**NMDA receptor-regulated protein 1 (NCU07936) in Neurospora crassa**

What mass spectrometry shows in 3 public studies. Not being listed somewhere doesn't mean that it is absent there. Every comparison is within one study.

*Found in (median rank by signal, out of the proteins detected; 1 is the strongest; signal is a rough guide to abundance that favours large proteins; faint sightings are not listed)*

mycelium  no. 150 of 3600 (1 study)
cultured cells  no. 360 of 3200 (2 studies, 330 to 390)
conidia  no. 520 of 3600 (1 study)